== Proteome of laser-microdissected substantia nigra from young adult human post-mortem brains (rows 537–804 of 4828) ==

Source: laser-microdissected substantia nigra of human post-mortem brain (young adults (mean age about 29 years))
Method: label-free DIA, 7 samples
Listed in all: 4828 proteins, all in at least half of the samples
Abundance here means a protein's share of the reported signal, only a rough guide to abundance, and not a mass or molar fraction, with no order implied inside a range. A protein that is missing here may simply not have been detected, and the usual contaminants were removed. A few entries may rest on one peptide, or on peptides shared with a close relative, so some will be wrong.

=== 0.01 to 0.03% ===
gene_name,description
ACLY,ATP-citrate synthase
ACTA2,"Actin, aortic smooth muscle"
ACTN1,Alpha-actinin-1
ACYP2,Acylphosphatase-2
ADCY5,Adenylate cyclase type 5
ADD3,Gamma-adducin
ADH5,Alcohol dehydrogenase class-3
AFG3L2,Mitochondrial inner membrane m-AAA protease component AFG3L2
AGRN,Agrin
AIFM1,"Apoptosis-inducing factor 1, mitochondrial"
AK4,"Adenylate kinase 4, mitochondrial"
AKAP12,A-kinase anchor protein 12
ALAD,Delta-aminolevulinic acid dehydratase
ALCAM,CD166 antigen
ALDH7A1,Alpha-aminoadipic semialdehyde dehydrogenase
AMPD2,AMP deaminase 2
AP1B1,AP-1 complex subunit beta-1
AP2A1,AP-2 complex subunit alpha-1
AP3B2,AP-3 complex subunit beta-2
APOO,MICOS complex subunit MIC26
AQP4,Aquaporin-4
ARF1,ADP-ribosylation factor 1
ARMC6,Armadillo repeat-containing protein 6
ARPC1A,Actin-related protein 2/3 complex subunit 1A
ARPC3,Actin-related protein 2/3 complex subunit 3
ARRB1,Beta-arrestin-1
ATL1,Atlastin-1
ATP2B4,Plasma membrane calcium-transporting ATPase 4
ATP6V1D,V-type proton ATPase subunit D
ATP6V1E1,V-type proton ATPase subunit E 1
BCAS1,"Breast carcinoma amplified sequence 1, isoform CRA_b"
C1QBP,"Complement component 1 Q subcomponent-binding protein, mitochondrial"
CALR,Calreticulin
CAP2,Adenylyl cyclase-associated protein 2
CAPNS1,Calpain small subunit 1
CAPZB,F-actin-capping protein subunit beta
CCDC85C,Coiled-coil domain-containing protein 85C
CCT5,T-complex protein 1 subunit epsilon
CD59,CD59 glycoprotein
CHL1,Neural cell adhesion molecule L1-like protein
CHMP4B,Charged multivesicular body protein 4b
CLASP2,CLIP-associating protein 2
CLIC4,Chloride intracellular channel protein 4
CNTNAP2,Contactin-associated protein-like 2
COL4A1,Collagen alpha-1(IV) chain
COX7C,"Cytochrome c oxidase subunit 7C, mitochondrial"
CRIP2,Cysteine-rich protein 2
CSRP1,Cysteine and glycine-rich protein 1
CST3,Cystatin-C
CSTB,Cystatin-B
CTBP1,C-terminal-binding protein 1
CTNND2,Catenin delta-2
CYB5R3,NADH-cytochrome b5 reductase 3
CYBRD1,Plasma membrane ascorbate-dependent reductase CYBRD1
CYCS,Cytochrome c
DCTN1,Dynactin subunit 1
DDB1,DNA damage-binding protein 1
DECR1,"2,4-dienoyl-CoA reductase [(3E)-enoyl-CoA-producing], mitochondrial"
DHRS7B,Dehydrogenase/reductase SDR family member 7B
DIABLO,Diablo IAP-binding mitochondrial protein
DIRAS2,GTP-binding protein Di-Ras2
DLG2,Disks large homolog 2
DNAJA3,"DnaJ homolog subfamily A member 3, mitochondrial"
DNM1L,Dynamin-1-like protein
DST,Dystonin
DYNC1I1,Cytoplasmic dynein 1 intermediate chain 1
DYNC1LI2,Cytoplasmic dynein 1 light intermediate chain 2
DYNLL1,"Dynein light chain 1, cytoplasmic"
ECH1,"Delta(3,5)-Delta(2,4)-dienoyl-CoA isomerase, mitochondrial"
EEF1D,Elongation factor 1-delta
EFTUD2,116 kDa U5 small nuclear ribonucleoprotein component
ELAVL4,ELAV-like protein 4
ENDOD1,Endonuclease domain-containing 1 protein
ENOPH1,Enolase-phosphatase E1
EPHB1,Ephrin type-B receptor 1
EPRS1,Bifunctional glutamate/proline--tRNA ligase
ERP44,Endoplasmic reticulum resident protein 44
ESD,S-formylglutathione hydrolase
ETFA,"Electron transfer flavoprotein subunit alpha, mitochondrial"
ETFDH,"Electron transfer flavoprotein-ubiquinone oxidoreductase, mitochondrial"
FARSA,Phenylalanine--tRNA ligase alpha subunit
FASN,Fatty acid synthase
FBXO2,F-box only protein 2
FH,"Fumarate hydratase, mitochondrial"
FKBP2,Peptidyl-prolyl cis-trans isomerase FKBP2
FXYD1,Phospholemman
G6PD,Glucose-6-phosphate 1-dehydrogenase
GAD1,Glutamate decarboxylase 1
GAD2,Glutamate decarboxylase 2
GCSH,"Glycine cleavage system H protein, mitochondrial"
GDAP1,Ganglioside-induced differentiation-associated protein 1
GET3,ATPase GET3
GNAQ,Guanine nucleotide-binding protein G(q) subunit alpha
GPD1L,Glycerol-3-phosphate dehydrogenase 1-like protein
GPD2,"Glycerol-3-phosphate dehydrogenase, mitochondrial"
GPHN,Gephyrin
GRB2,Growth factor receptor-bound protein 2
GSR,"Glutathione reductase, mitochondrial"
HACD3,Very-long-chain (3R)-3-hydroxyacyl-CoA dehydratase 3
HAPLN4,Hyaluronan and proteoglycan link protein 4
HARS1,"Histidine--tRNA ligase, cytoplasmic"
HEBP1,Heme-binding protein 1
HEPACAM,Hepatic and glial cell adhesion molecule
HIBCH,"3-hydroxyisobutyryl-CoA hydrolase, mitochondrial"
HNRNPLL,Heterogeneous nuclear ribonucleoprotein L-like
HNRNPU,Heterogeneous nuclear ribonucleoprotein U
HP,Haptoglobin
HPCAL1,Hippocalcin-like protein 1
HSD17B4,Peroxisomal multifunctional enzyme type 2
HSPB1,Heat shock protein beta-1
IGHA1,Immunoglobulin heavy constant alpha 1
IGHG2,Immunoglobulin heavy constant gamma 2
INPP5A,Inositol polyphosphate-5-phosphatase A
IVD,"Isovaleryl-CoA dehydrogenase, mitochondrial"
JAM3,Junctional adhesion molecule C
KBTBD11,Kelch repeat and BTB domain-containing protein 11
KCTD12,BTB/POZ domain-containing protein KCTD12
KIF1A,Kinesin-like protein KIF1A
KIF2A,Kinesin-like protein
LAMP1,Lysosome-associated membrane glycoprotein 1
LANCL2,LanC-like protein 2
LHPP,Phospholysine phosphohistidine inorganic pyrophosphate phosphatase
LIN7A,Protein lin-7 homolog A
LIN7C,Protein lin-7 homolog C
LONP1,"Lon protease homolog, mitochondrial"
LY6H,Lymphocyte antigen 6H
MACROH2A1,Core histone macro-H2A.1
MARS1,"Methionine--tRNA ligase, cytoplasmic"
MAT2A,S-adenosylmethionine synthase isoform type-2
MBOAT7,Membrane-bound acylglycerophosphatidylinositol O-acyltransferase MBOAT7
ME2,"NAD-dependent malic enzyme, mitochondrial"
MFF,Mitochondrial fission factor
MINK1,Misshapen-like kinase 1
MRAS,Ras-related protein M-Ras
MT-ND6,NADH-ubiquinone oxidoreductase chain 6
MTPN,Myotrophin
MYH10,Myosin-10
MYL12B/MYL12A,Myosin regulatory light chain 12B
MYO5A,Unconventional myosin-Va
NAPA,Alpha-soluble NSF attachment protein
NAXD,ATP-dependent (S)-NAD(P)H-hydrate dehydratase
NAXE,NAD(P)H-hydrate epimerase
NCAM2,Neural cell adhesion molecule 2
NCAN,Neurocan core protein
NCL,Nucleolin
NDUFA13,NADH dehydrogenase [ubiquinone] 1 alpha subcomplex subunit 13
NDUFB2,"NADH dehydrogenase [ubiquinone] 1 beta subcomplex subunit 2, mitochondrial"
NDUFS2,"NADH dehydrogenase [ubiquinone] iron-sulfur protein 2, mitochondrial"
NDUFS4,"NADH dehydrogenase [ubiquinone] iron-sulfur protein 4, mitochondrial"
NDUFS6,"NADH dehydrogenase [ubiquinone] iron-sulfur protein 6, mitochondrial"
NECAB2,N-terminal EF-hand calcium-binding protein 2
NECAP1,Adaptin ear-binding coat-associated protein 1
NHERF1,Na(+)/H(+) exchange regulatory cofactor NHE-RF1
NME1-NME2,Nucleoside diphosphate kinase
NUDT3,Diphosphoinositol polyphosphate phosphohydrolase 1
OGDHL,"2-oxoglutarate dehydrogenase-like, mitochondrial"
OTUB1,Ubiquitin thioesterase OTUB1
PABPC1,Polyadenylate-binding protein 1
PACS1,Phosphofurin acidic cluster sorting protein 1
PADI2,Protein-arginine deiminase type-2
PAFAH1B3,Platelet-activating factor acetylhydrolase IB subunit alpha1
PAICS,Bifunctional phosphoribosylaminoimidazole carboxylase/phosphoribosylaminoimidazole succinocarboxamide synthetase
PAK1,Serine/threonine-protein kinase PAK 1
PAM,Peptidyl-glycine alpha-amidating monooxygenase
PBXIP1,Pre-B-cell leukemia transcription factor-interacting protein 1
PCCB,"Propionyl-CoA carboxylase beta chain, mitochondrial"
PDE2A,"cGMP-dependent 3',5'-cyclic phosphodiesterase"
PFKL,"ATP-dependent 6-phosphofructokinase, liver type"
PFKP,"ATP-dependent 6-phosphofructokinase, platelet type"
PGLS,6-phosphogluconolactonase
PGM1,Phosphoglucomutase-1
PHACTR1,Phosphatase and actin regulator 1
PHF24,PHD finger protein 24
PIKFYVE,1-phosphatidylinositol 3-phosphate 5-kinase
PIN1,Peptidyl-prolyl cis-trans isomerase NIMA-interacting 1
PLCB1,"1-phosphatidylinositol 4,5-bisphosphate phosphodiesterase beta-1"
PLPBP,Pyridoxal phosphate homeostasis protein
PPA1,Inorganic pyrophosphatase
PPP1R7,Protein phosphatase 1 regulatory subunit 7
PPP2R1A,Serine/threonine-protein phosphatase 2A 65 kDa regulatory subunit A alpha isoform
PRKAA2,5'-AMP-activated protein kinase catalytic subunit alpha-2
PRKAR2A,cAMP-dependent protein kinase type II-alpha regulatory subunit
PRKAR2B,cAMP-dependent protein kinase type II-beta regulatory subunit
PRKDC,DNA-dependent protein kinase catalytic subunit
PROS1,Vitamin K-dependent protein S
PRPS1,Ribose-phosphate pyrophosphokinase 1
PSAT1,Phosphoserine aminotransferase
PSMA3,Proteasome subunit alpha type-3
PSMD3,26S proteasome non-ATPase regulatory subunit 3
RAB1B,Ras-related protein Rab-1B
RAB5C,Ras-related protein Rab-5C
RAB6A,Ras-related protein Rab-6A
RABL3,Rab-like protein 3
RAP1B,Ras-related protein Rap-1b
RAP1GDS1,Rap1 GTPase-GDP dissociation stimulator 1
RCN1,Reticulocalbin-1
RCN2,Reticulocalbin-2
RDX,Radixin
RHOA,Transforming protein RhoA
RPL13A,Large ribosomal subunit protein uL13
RPL14,Large ribosomal subunit protein eL14
RPL18,Large ribosomal subunit protein eL18
RPL18A,Large ribosomal subunit protein eL20
RPL3,Large ribosomal subunit protein uL3
RPL6,Large ribosomal subunit protein eL6
RPL8,Large ribosomal subunit protein uL2
RPLP0,Large ribosomal subunit protein uL10
RPS14,Small ribosomal subunit protein uS11
RPS18,Small ribosomal subunit protein uS13
RPS2,Small ribosomal subunit protein uS5
RPS25,Small ribosomal subunit protein eS25
RPS26,Small ribosomal subunit protein eS26
RPS8,Small ribosomal subunit protein eS8
RTN3,Reticulon-3
SAA1,Serum amyloid A-1 protein
SARS1,Serine--tRNA ligase
SCAMP1,Secretory carrier-associated membrane protein 1
SCN2A,Sodium channel protein type 2 subunit alpha
SDSL,Serine dehydratase-like
SEPTIN2,Septin-2
SEPTIN5,Septin-5
SEPTIN9,Septin-9
SGIP1,SH3-containing GRB2-like protein 3-interacting protein 1
SH3GL1,Endophilin-A2
SIAE,Sialate O-acetylesterase
SKP1,S-phase kinase-associated protein 1
SLC12A2,Solute carrier family 12 member 2
SLC1A4,Neutral amino acid transporter A
SLC25A22,Mitochondrial glutamate carrier 1
SLC25A25,Calcium-binding mitochondrial carrier protein SCaMC-2
SLC2A1,"Solute carrier family 2, facilitated glucose transporter member 1"
SLC2A13,Proton myo-inositol cotransporter
SLC44A2,Choline transporter-like protein 2
SND1,Staphylococcal nuclease domain-containing protein 1
SNX12,Sorting nexin-12
SORD,Sorbitol dehydrogenase
SRI,Sorcin
SRSF3,Serine/arginine-rich splicing factor 3
SSBP1,"Single-stranded DNA-binding protein, mitochondrial"
STUM,Protein stum homolog
STX7,Syntaxin-7
SUGT1,Protein SGT1 homolog
SYN2,Synapsin-2
SYNCRIP,Heterogeneous nuclear ribonucleoprotein Q
TBCA,Tubulin-specific chaperone A
TMEM11,"Transmembrane protein 11, mitochondrial"
TMEM30A,Cell cycle control protein 50A
TMOD2,Tropomodulin-2
TOMM70,Mitochondrial import receptor subunit TOM70
TPM1,Tropomyosin alpha-1 chain
TPP1,Tripeptidyl-peptidase 1
TRIM2,Tripartite motif-containing protein 2
TSC2,Tuberin
TTC1,Tetratricopeptide repeat protein 1
TTYH1,Protein tweety homolog 1
TXNL1,Thioredoxin-like protein 1
UBE2M,NEDD8-conjugating enzyme Ubc12
UGP2,UTP--glucose-1-phosphate uridylyltransferase
UQCRH,"Cytochrome b-c1 complex subunit 6, mitochondrial"
USP14,Ubiquitin carboxyl-terminal hydrolase 14
VAPA,Vesicle-associated membrane protein-associated protein A
VAT1L,Synaptic vesicle membrane protein VAT-1 homolog-like
VPS26A,Vacuolar protein sorting-associated protein 26A
VPS29,Vacuolar protein sorting-associated protein 29
VSNL1,Visinin-like protein 1
WDR1,WD repeat-containing protein 1
WNK1,Serine/threonine-protein kinase WNK1
YES1,Tyrosine-protein kinase Yes